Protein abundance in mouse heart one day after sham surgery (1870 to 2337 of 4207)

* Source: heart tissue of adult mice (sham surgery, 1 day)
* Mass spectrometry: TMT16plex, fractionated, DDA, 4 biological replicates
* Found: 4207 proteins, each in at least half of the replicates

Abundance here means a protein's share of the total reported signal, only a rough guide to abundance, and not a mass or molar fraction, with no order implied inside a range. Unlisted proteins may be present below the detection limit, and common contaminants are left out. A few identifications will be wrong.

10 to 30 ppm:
RIKEN cDNA 0610012G03 gene (0610012G03Rik); AP2-associated protein kinase 1 (Aak1); ATP-binding cassette sub-family D member 1 (Abcd1); ATP-binding cassette sub-family F member 1 (Abcf1); Lysophosphatidylserine lipase ABHD12 (Abhd12); Abl interactor 1 (Abi1); Actin-binding LIM protein 2 (Ablim2); Actin-like protein 6A (Actl6a); Adenylate cyclase type 6 (Adcy6); Adiponectin (Adipoq); 2-aminoethanethiol dioxygenase (Ado); Protein argonaute-2 (Ago2); Alkyldihydroxyacetonephosphate synthase, peroxisomal (Agps); AH receptor-interacting protein (Aip); RAC-alpha serine/threonine-protein kinase (Akt1); RAC-beta serine/threonine-protein kinase (Akt2); 5-aminolevulinate synthase, non-specific, mitochondrial (Alas1); Retinal dehydrogenase 2 (Aldh1a2).
Aldehyde dehydrogenase family 3 member A2 (Aldh3a2); Alpha-protein kinase 2 (Alpk2); THO complex subunit 4 (Alyref); Protein AMBP (Ambp); Ankyrin repeat and SAM domain-containing protein 1A (Anks1a); AP-1 complex subunit beta-1 (Ap1b1); Serum amyloid P-component (Apcs); Apoptosis inhibitor 5 (Api5); ADP-ribosylation factor 3 (Arf3); ADP-ribosylation factor GTPase-activating protein 1 (Arfgap1); Rho guanine nucleotide exchange factor 12 (Arhgef12); Rho guanine nucleotide exchange factor 2 (Arhgef2); Rho guanine nucleotide exchange factor 7 (Arhgef7); ADP-ribosylation factor-like protein 3 (Arl3); Armadillo repeat-containing protein 1 (Armc1); Armadillo repeat-containing protein 10 (Armc10); Actin-related protein 2/3 complex subunit 1A (Arpc1a); Actin-related protein 2/3 complex subunit 2 (Arpc2).
GPI-linked NAD(P)(+)--arginine ADP-ribosyltransferase 1 (Art1); Endoplasmic reticulum transmembrane helix translocase (Atp13a1); Potassium-transporting ATPase alpha chain 1 (Atp4a); V-type proton ATPase 116 kDa subunit a 1 (Atp6v0a1); V-type proton ATPase subunit d 1 (Atp6v0d1); V-type proton ATPase subunit G 1 (Atp6v1g1); Beta-2-microglobulin (B2m); Barrier-to-autointegration factor (Banf1); Pre-mRNA-splicing factor SPF27 (Bcas2); Bcl-2-associated transcription factor 1 (Bclaf1); Mitochondrial chaperone BCS1 (Bcs1l); Dual E2 ubiquitin-conjugating enzyme/E3 ubiquitin-protein ligase BIRC6 (Birc6); Bleomycin hydrolase (Blmh); Vesicle transport protein SEC20 (Bnip1); BolA-like protein 2 (Bola2); BRI3-binding protein (Bri3bp); Butyrophilin-like protein 9 (Btnl9); Protein BUD31 homolog (Bud31).
Complement component C7 (C7); Calumenin (Calu); Calcium/calmodulin-dependent protein kinase type 1 (Camk1); Cysteine--tRNA ligase, cytoplasmic (Cars1); Caveolae-associated protein 3 (Cavin3); Core-binding factor subunit beta (Cbfb); Chromobox protein homolog 1 (Cbx1); Cell cycle and apoptosis regulator protein 2 (Ccar2); PAT complex subunit CCDC47 (Ccdc47); Copper chaperone for superoxide dismutase (Ccs); Scavenger receptor cysteine-rich type 1 protein M130 (Cd163); CMRF35-like molecule 9 (Cd300lg); Cyclin-dependent kinase 5 (Cdk5); Mitochondrial intermembrane space import and assembly protein 40 (Chchd4); Charged multivesicular body protein 1B1 (Chmp1b1); Cysteine and histidine-rich domain-containing protein 1 (Chordc1); Cholinephosphotransferase 1 (Chpt1); Chloride intracellular channel protein 5 (Clic5).
Putative lipid scramblase CLPTM1 (Clptm1); CCHC-type zinc finger nucleic acid binding protein (Cnbp); Calponin-2 (Cnn2); Coatomer subunit beta (Copb1); Coatomer subunit gamma-1 (Copg1); COP9 signalosome complex subunit 7a (Cops7a); Coronin-1A (Coro1a); Coronin-7 (Coro7); Cytochrome c oxidase assembly protein COX19 (Cox19); Carboxypeptidase B2 (Cpb2); Adapter molecule crk (Crk); Cold shock domain-containing protein C2 (Csdc2); Casein kinase II subunit alpha (Csnk2a1); CTP synthase 1 (Ctps1); Cullin-2 (Cul2); Cullin-4A (Cul4a); Coxsackievirus and adenovirus receptor homolog (Cxadr); Cytochrome b5 (Cyb5a).
Cytoplasmic FMR1-interacting protein 1 (Cyfip1); Cytoglobin (Cygb); CXXC motif containing zinc binding protein (Czib); Leydig cell tumor 10 kDa protein homolog (D8Ertd738e); Disheveled-associated activator of morphogenesis 1 (Daam1); DAZ-associated protein 1 (Dazap1); m7GpppX diphosphatase (Dcps); Dynactin subunit 3 (Dctn3); Probable ATP-dependent RNA helicase DDX17 (Ddx17); Nucleolar RNA helicase 2 (Ddx21); ATP-dependent RNA helicase DDX3Y (Ddx3y); Probable ATP-dependent RNA helicase DDX6 (Ddx6); DNA fragmentation factor subunit alpha (Dffa); Dehydrogenase/reductase SDR family member 1 (Dhrs1); Dehydrogenase/reductase SDR family member 7B (Dhrs7b); Dehydrogenase/reductase SDR family member 7C (Dhrs7c); Protein diaphanous homolog 2 (Diaph2); DnaJ homolog subfamily A member 1 (Dnaja1).
DnaJ homolog subfamily B member 2 (Dnajb2); DnaJ homolog subfamily C member 3 (Dnajc3); DnaJ homolog subfamily C member 7 (Dnajc7); DnaJ homolog subfamily C member 8 (Dnajc8); Dedicator of cytokinesis protein 9 (Dock9); Protein Dok-7 (Dok7); Dipeptidase 1 (Dpep1); Dolichol-phosphate mannosyltransferase subunit 3 (Dpm3); Enhancer of mRNA-decapping protein 4 (Edc4); EGF-containing fibulin-like extracellular matrix protein 1 (Efemp1); Protein EFR3 homolog A (Efr3a); Epidermal growth factor receptor (Egfr); Egl nine homolog 1 (Egln1); EH domain-binding protein 1 (Ehbp1); Eukaryotic translation initiation factor 1A (Eif1a); Eukaryotic translation initiation factor 2B, subunit 3 (Eif2b3); Eukaryotic translation initiation factor 2 subunit 2 (Eif2s2); Eukaryotic translation initiation factor 3 subunit J-A (Eif3j1).
Eukaryotic translation initiation factor 3 subunit L (Eif3l); Eukaryotic initiation factor 4A-III (Eif4a3); Eukaryotic translation initiation factor 4 gamma 3 (Eif4g3); Eukaryotic translation initiation factor 5B (Eif5b); ER membrane protein complex subunit 2 (Emc2); ER membrane protein complex subunit 3 (Emc3); EMILIN-2 (Emilin2); Band 4.1-like protein 3 (Epb41l3); Epoxide hydrolase 1 (Ephx1); Epidermal growth factor receptor substrate 15-like 1 (Eps15l1); ELKS/Rab6-interacting/CAST family member 1 (Erc1); Enhancer of rudimentary homolog (Erh); FAS-associated factor 2 (Faf2); Fatty acid synthase (Fasn); Fibulin-2 (Fbln2); Fructose-1,6-bisphosphatase isozyme 2 (Fbp2); F-BAR domain only protein 2 (Fcho2); Ferredoxin-2, mitochondrial (Fdx2).
Four and a half LIM domains protein 3 (Fhl3); Peptidyl-prolyl cis-trans isomerase FKBP5 (Fkbp5); Protein flightless-1 homolog (Flii); Fructosamine-3-kinase (Fn3k); RNA-binding protein FXR2 (Fxr2); Phospholemman (Fxyd1); Ras GTPase-activating protein-binding protein 2 (G3bp2); Large ribosomal subunit protein mL64 (Gadd45gip1); Galactokinase (Galk1); Stalled ribosome sensor GCN1 (Gcn1); Guanine deaminase (Gda); ATPase GET3 (Get3); Glutamine--fructose-6-phosphate aminotransferase [isomerizing] 1 (Gfpt1); Gamma-glutamylcyclotransferase (Ggct); Glutathione hydrolase 5 proenzyme (Ggt5); ARF GTPase-activating protein GIT1 (Git1); Predicted gene, 56451 (Gm56451); Mannose-1-phosphate guanylyltransferase catalytic subunit beta (Gmppb).
Guanine nucleotide-binding protein G(I)/G(S)/G(O) subunit gamma-11 (Gng11); Guanine nucleotide-binding protein G(I)/G(S)/G(O) subunit gamma-12 (Gng12); Dihydroxyacetone phosphate acyltransferase (Gnpat); Golgin subfamily A member 2 (Golga2); Golgin subfamily A member 3 (Golga3); Glycosylphosphatidylinositol-anchored high density lipoprotein-binding protein 1 (Gpihbp1); G-protein-signaling modulator 1 (Gpsm1); GRIP1-associated protein 1 (Gripap1); Glutathione S-transferase A3 (Gsta3); Glutathione S-transferase Mu 5 (Gstm5); Glutathione S-transferase theta-1 (Gstt1); Translation factor Guf1, mitochondrial (Guf1); Interferon-induced very large GTPase 1 (Gvin1); Histone H1.4 (H1-4); Hydroxyacylglutathione hydrolase, mitochondrial (Hagh); HBS1-like protein (Hbs1l); Heme-binding protein 1 (Hebp1); Probable E3 ubiquitin-protein ligase HERC4 (Herc4).
Hepatocyte growth factor-regulated tyrosine kinase substrate (Hgs); High mobility group nucleosome-binding domain-containing protein 5 (Hmgn5); Heterogeneous nuclear ribonucleoprotein H3 (Hnrnph3); Heterogeneous nuclear ribonucleoprotein L-like (Hnrnpll); Protein Hook homolog 1 (Hook1); Iron-sulfur cluster co-chaperone protein HscB (Hscb); Heat shock protein beta-3 (Hspb3); Huntingtin-interacting protein K (Hypk); Intercellular adhesion molecule 2 (Icam2); Interferon-activable protein 205-A (Ifi205a); Immunoglobulin-binding protein 1 (Igbp1); Immunoglobulin heavy constant gamma 2B (Ighg2b); Pro-interleukin-16 (Il16); Interleukin-1 receptor accessory protein (Il1rap); Interleukin enhancer-binding factor 3 (Ilf3); Integrin-linked kinase-associated serine/threonine phosphatase 2C (Ilkap); Inositol monophosphatase 2 (Impa2); Insulin receptor (Insr).
Interferon regulatory factor 2-binding protein 2 (Irf2bp2); Isochorismatase domain-containing protein 1 (Isoc1); IST1 homolog (Ist1); Junctional cadherin 5-associated protein (Jcad); Junctophilin-1 (Jph1); Kinesin-like protein KIF1B (Kif1b); Kinesin-like protein KIF1C (Kif1c); Kinesin light chain 2 (Klc2); Plasma kallikrein (Klkb1); Importin subunit alpha-5 (Kpna1); Kynurenine--oxoglutarate transaminase 1 (Kyat1); Endoribonuclease LACTB2 (Lactb2); La-related protein 1 (Larp1); Leucine carboxyl methyltransferase 1 (Lcmt1); LEM domain-containing protein 2 (Lemd2); Lipoyl synthase, mitochondrial (Lias); Hormone-sensitive lipase (Lipe); Lipopolysaccharide-responsive and beige-like anchor protein (Lrba).
Leucine-rich repeat-containing protein 10 (Lrrc10); Leucine-rich repeat-containing protein 39 (Lrrc39); Leucine-rich repeat-containing protein 57 (Lrrc57); Leucine-rich repeat-containing protein 59 (Lrrc59); Protein LSM14 homolog A (Lsm14a); U6 snRNA-associated Sm-like protein LSm3 (Lsm3); Acyl-protein thioesterase 2 (Lypla2); Protein LZIC (Lzic); Cation-dependent mannose-6-phosphate receptor (M6pr); Alpha-mannosidase 2C1 (Man2c1); Microtubule-associated protein 1 light chain 3 alpha (Map1lc3a); Microtubule-associated protein 1S (Map1s); C-Jun-amino-terminal kinase-interacting protein 3 (Mapk8ip3); Myristoylated alanine-rich C-kinase substrate (Marcks); Microtubule-associated serine/threonine-protein kinase 2 (Mast2); Methionine adenosyltransferase 2 subunit beta (Mat2b); Malonyl-CoA-acyl carrier protein transacylase, mitochondrial (Mcat); Calcium uniporter protein, mitochondrial (Mcu).
Mitochondrial calcium uniporter regulator 1 (Mcur1); MTOR-associated protein MEAK7 (Meak7); Methyl-CpG-binding protein 2 (Mecp2); Methionine aminopeptidase 2 (Metap2); Methyltransferase-like 26 (Mettl26); Melanoma inhibitory activity protein 2 (Mia2); [F-actin]-monooxygenase MICAL1 (Mical1); Macrophage migration inhibitory factor (Mif); Mitochondrial intermediate peptidase (Mipep); Malectin (Mlec); Myeloid leukemia factor 2 (Mlf2); Corrinoid adenosyltransferase MMAB (Mmab); 55 kDa erythrocyte membrane protein (Mpp1); rRNA methyltransferase 2, mitochondrial (Mrm2); Large ribosomal subunit protein uL18m (Mrpl18); Large ribosomal subunit protein bL27m (Mrpl27); Large ribosomal subunit protein uL29m (Mrpl47); Large ribosomal subunit protein mL48 (Mrpl48).
Large ribosomal subunit protein mL55 (Mrpl55); Small ribosomal subunit protein bS1m (Mrps28); Small ribosomal subunit protein mS31 (Mrps31); Small ribosomal subunit protein bS6m (Mrps6); Methionine-R-sulfoxide reductase B3, mitochondrial (Msrb3); Metallothionein-2 (Mt2); Mitochondrial carrier homolog 1 (Mtch1); Protein LYRIC (Mtdh); Transcription termination factor 2, mitochondrial (Mterf2); Serine/threonine-protein kinase mTOR (Mtor); Mitochondrial transcription rescue factor 1 (Mtres1); Microtubule-associated tumor suppressor 1 homolog (Mtus1); Microtubule-associated tumor suppressor candidate 2 homolog (Mtus2); Myeloid-associated differentiation marker (Myadm); Myeloid-derived growth factor (Mydgf); Myosin light chain 1/3, skeletal muscle isoform (Myl1); Myosin regulatory light chain 10 (Myl10); Myosin regulatory light polypeptide 9 (Myl9).
N-alpha-acetyltransferase 50 (Naa50); NAD kinase 2, mitochondrial (Nadk2); Asparaginyl-tRNA synthetase (Nars2); Nuclear autoantigenic sperm protein (Nasp); NADH dehydrogenase [ubiquinone] 1 alpha subcomplex subunit 4-like 2 (Ndufa4l2); Complex I intermediate-associated protein 30, mitochondrial (Ndufaf1); NADH dehydrogenase [ubiquinone] 1 alpha subcomplex assembly factor 8 (Ndufaf8); Nucleoside diphosphate kinase 3 (Nme3); Probable aminopeptidase NPEPL1 (Npepl1); N-acetylneuraminate lyase (Npl); Neuroplastin (Nptn); 7-methylguanosine phosphate-specific 5'-nucleotidase (Nt5c3b); NEDD8 ultimate buster 1 (Nub1); NudC domain-containing protein 2 (Nudcd2); NudC domain-containing protein 3 (Nudcd3); Acyl-coenzyme A diphosphatase NUDT19 (Nudt19); Nuclear pore complex protein Nup155 (Nup155); Protein O-GlcNAcase (Oga).
Opioid growth factor receptor (Ogfr); Metalloendopeptidase OMA1, mitochondrial (Oma1); Deubiquitinase OTUD6B (Otud6b); Phosphofurin acidic cluster sorting protein 1 (Pacs1); Peptidyl-glycine alpha-amidating monooxygenase (Pam); Mitochondrial import inner membrane translocase subunit TIM16 (Pam16); Membrane progesterone receptor epsilon (Paqr9); Poly [ADP-ribose] polymerase 1 (Parp1); Probable proline--tRNA ligase, mitochondrial (Pars2); Pre-B-cell leukemia transcription factor-interacting protein 1 (Pbxip1); Pericentrin (Pcnt); Prenylcysteine oxidase 1 (Pcyox1); Choline-phosphate cytidylyltransferase A (Pcyt1a); 3',5'-cyclic-AMP phosphodiesterase 4A (Pde4a); [Pyruvate dehydrogenase [acetyl-transferring]]-phosphatase 1, mitochondrial (Pdp1); Peroxisomal trans-2-enoyl-CoA reductase (Pecr); Protein PET100 homolog, mitochondrial (Pet100); Prefoldin subunit 1 (Pfdn1).
Prefoldin subunit 4 (Pfdn4); 6-phosphofructo-2-kinase/fructose-2,6-bisphosphatase 2 (Pfkfb2); Phosphopentomutase (Pgm2); GPI-anchor transamidase component PIGS (Pigs); cAMP-dependent protein kinase inhibitor alpha (Pkia); Plakophilin-4 (Pkp4); Group XIIA secretory phospholipase A2 (Pla2g12a); 1-phosphatidylinositol 4,5-bisphosphate phosphodiesterase delta-1 (Plcd1); 1-phosphatidylinositol 4,5-bisphosphate phosphodiesterase gamma-1 (Plcg1); 1-phosphatidylinositol 4,5-bisphosphate phosphodiesterase gamma-2 (Plcg2); Pleckstrin homology domain-containing family A member 6 (Plekha6); Polymerase delta-interacting protein 2 (Poldip2); DNA-directed RNA polymerase II subunit RPB2 (Polr2b); Serum paraoxonase/lactonase 3 (Pon3); Chemokine subfamily B Cys-X-Cys (Ppbp); Phosphopantothenate--cysteine ligase (Ppcs); Protein phosphatase 1F (Ppm1f); Protoporphyrinogen oxidase (Ppox).
Serine/threonine-protein phosphatase 6 regulatory subunit 1 (Ppp6r1); Peroxiredoxin-4 (Prdx4); cGMP-dependent protein kinase 1 (Prkg1); Pre-mRNA-processing factor 6 (Prpf6); Peripherin (Prph); Ribose-phosphate pyrophosphokinase 1 (Prps1); Protein PRRC2A (Prrc2a); Exopolyphosphatase PRUNE1 (Prune1); Proteasome subunit beta type-3 (Psmb3); 26S proteasome non-ATPase regulatory subunit 8 (Psmd8); Proteasome activator complex subunit 2 (Psme2); Small ribosomal subunit protein mS39 (Ptcd3); Phosphatidylserine synthase 1 (Ptdss1); Prostaglandin F2 receptor negative regulator (Ptgfrn); Partner of Y14 and mago (Pym1); Uncharacterized protein C1orf198 homolog (Q8C3W1); UPF0598 protein C8orf82 homolog (Q8VE95); UPF0235 protein C15orf40 homolog (Q9CRC3).
KH domain-containing RNA-binding protein QKI (Qki); Queuosine 5'-phosphate N-glycosylase/hydrolase (QNG1); Ras-related protein Rab-21 (Rab21); Rab3 GTPase-activating protein catalytic subunit (Rab3gap1); Ras-related protein Rab-5B (Rab5b); Rab GTPase-activating protein 1 (Rabgap1); Geranylgeranyl transferase type-2 subunit beta (Rabggtb); Ras-related protein Ral-B (Ralb); Probable arginine--tRNA ligase, mitochondrial (Rars2); Histone-binding protein RBBP7 (Rbbp7); RNA-binding protein 24 (Rbm24); Regulator of chromosome condensation (Rcc1); Mitochondrial Rho GTPase 2 (Rhot2); Rho-associated protein kinase 1 (Rock1); Large ribosomal subunit protein eL24 (Rpl24); Large ribosomal subunit protein eL34 (Rpl34); Large ribosomal subunit protein uL29 (Rpl35); Large ribosomal subunit protein eL43 (Rpl37a).
Large ribosomal subunit protein eL6 (Rpl6); Small ribosomal subunit protein uS15 (Rps13); Small ribosomal subunit protein eS26 (Rps26); Ribosomal protein S6 kinase beta-2 (Rps6kb2); Protein S100-A10 (S100a10); Protein S100-A13 (S100a13); Sacsin (Sacs); Histone deacetylase complex subunit SAP18 (Sap18); Small COPII coat GTPase SAR1B (Sar1b); Store-operated calcium entry-associated regulatory factor (Saraf); U4/U6.U5 tri-snRNP-associated protein 1 (Sart1); Secretory carrier-associated membrane protein 3 (Scamp3); Sec1 family domain-containing protein 1 (Scfd1); Secernin-2 (Scrn2); Succinate dehydrogenase assembly factor 1, mitochondrial (Sdhaf1); Succinate dehydrogenase assembly factor 2, mitochondrial (Sdhaf2); Succinate dehydrogenase assembly factor 4, mitochondrial (Sdhaf4); Succinate dehydrogenase cytochrome b560 subunit, mitochondrial (Sdhc).
SEC23-interacting protein (Sec23ip); Small EDRK-rich factor 2 (Serf2); Serine protease inhibitor A3M (Serpina3m); Splicing factor 3A subunit 3 (Sf3a3); Splicing factor 3B subunit 3 (Sf3b3); Sphingosine-1-phosphate lyase 1 (Sgpl1); Endophilin-A2 (Sh3gl1); Endophilin-B2 (Sh3glb2); SH3 and multiple ankyrin repeat domains protein 3 (Shank3); Serine hydroxymethyltransferase, cytosolic (Shmt1); Protein Shroom3 (Shroom3); NAD-dependent protein deacetylase sirtuin-3 (Sirt3); Solute carrier family 12 member 2 (Slc12a2); Sodium-dependent phosphate transporter 2 (Slc20a2); Mitochondrial dicarboxylate carrier (Slc25a10); Mitochondrial ornithine transporter 1 (Slc25a15); Solute carrier family 2, facilitated glucose transporter member 1 (Slc2a1); Zinc transporter SLC39A7 (Slc39a7).
Anion exchange protein 3 (Slc4a3); SWI/SNF complex subunit SMARCC2 (Smarcc2); Structural maintenance of chromosomes protein 3 (Smc3); Spermine synthase (Sms); Synaptosomal-associated protein 29 (Snap29); Gamma-synuclein (Sncg); U5 small nuclear ribonucleoprotein 200 kDa helicase (Snrnp200); U1 small nuclear ribonucleoprotein 70 kDa (Snrnp70); Beta-1-syntrophin (Sntb1); Sorting nexin-3 (Snx3); SPRY domain-containing protein 4 (Spryd4); Signal recognition particle 54 kDa protein (Srp54c); Signal recognition particle subunit SRP68 (Srp68); Serine/arginine-rich splicing factor 3 (Srsf3); Translocon-associated protein subunit gamma (Ssr3); Metalloreductase STEAP4 (Steap4); Striatin-4 (Strn4); E3 ubiquitin-protein ligase CHIP (Stub1).
Syntaxin-binding protein 3 (Stxbp3); Small ubiquitin-related modifier 3 (Sumo3); Synaptophysin-like protein 1 (Sypl1); Tapasin (Tapbp); Transmembrane anterior posterior transformation protein 1 (Tapt1); Threonine--tRNA ligase 1, cytoplasmic (Tars1); TBC1 domain family member 4 (Tbc1d4); TBC1 domain family member 9B (Tbc1d9b); Tubulin-specific chaperone C (Tbcc); Tubulin-specific chaperone E (Tbce); T-complex protein 11-like protein 2 (Tcp11l2); Trans-2,3-enoyl-CoA reductase-like (Tecrl); Transforming growth factor-beta-induced protein ig-h3 (Tgfbi); Thrombospondin-4 (Thbs4); Thimet oligopeptidase (Thop1); Thyroid hormone receptor-associated protein 3 (Thrap3); Nucleolysin TIAR (Tial1); Mitochondrial import inner membrane translocase subunit Tim23 (Timm23).
Tubulointerstitial nephritis antigen-like (Tinagl1); TIP41-like protein (Tiprl); Calcium load-activated calcium channel (Tmco1); Transmembrane emp24 domain-containing protein 9 (Tmed9); Transmembrane protein 126A (Tmem126a); Transmembrane protein 141 (Tmem141); Transmembrane protein 205 (Tmem205); Transmembrane protein 43 (Tmem43); Trimethyllysine dioxygenase, mitochondrial (Tmlhe); Thioredoxin-related transmembrane protein 4 (Tmx4); Mitochondrial import receptor subunit TOM22 homolog (Tomm22); Tubulin polymerization-promoting protein (Tppp); TraB domain-containing protein (Trabd); Thyroid hormone receptor interactor 11 (Trip11); Mitochondrial tRNA-specific 2-thiouridylase 1 (Trmu); CCA tRNA nucleotidyltransferase 1, mitochondrial (Trnt1); Tumor susceptibility gene 101 protein (Tsg101); Tubulin--tyrosine ligase-like protein 12 (Ttll12).
Twinfilin-1 (Twf1); UDP-N-acetylhexosamine pyrophosphorylase-like protein 1 (Uap1l1); (E3-independent) E2 ubiquitin-conjugating enzyme UBE2O (Ube2o); Ubiquitin domain-containing protein UBFD1 (Ubfd1); Ubiquitin carboxyl-terminal hydrolase isozyme L5 (Uchl5); Putative mitochondrial transporter UCP3 (Ucp3); Ubiquitin carboxyl-terminal hydrolase 10 (Usp10); Vesicle-associated membrane protein 8 (Vamp8); Vasodilator-stimulated phosphoprotein (Vasp); Versican core protein (Vcan); Vacuolar protein sorting 13D (Vps13d); Vacuolar protein-sorting-associated protein 36 (Vps36); Tryptophan--tRNA ligase, mitochondrial (Wars2); WASH complex subunit 2 (Washc2); Exportin-7 (Xpo7); Tyrosine-protein kinase Yes (Yes1); ATP-dependent zinc metalloprotease YME1L1 (Yme1l1); YTH domain-containing family protein 3 (Ythdf3).